## MASTL (Serine/threonine-protein kinase greatwall) in Gallus gallus

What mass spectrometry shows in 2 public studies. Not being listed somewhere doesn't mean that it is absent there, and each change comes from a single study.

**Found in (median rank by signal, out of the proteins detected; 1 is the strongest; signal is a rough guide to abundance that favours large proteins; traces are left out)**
* midbrain — no. 3200 of 5800 (1 study)

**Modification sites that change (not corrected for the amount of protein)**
* S459 phosphorylation (E1C2I2): 4 h incubation at 37.8 °C vs diapause, in chicken embryos (blastoderm): 1.9x higher (n=3)
* S595+S608 phosphorylation (E1C2I2): 4 h incubation at 37.8 °C vs diapause, in chicken embryos (blastoderm): 1.5x higher (n=3)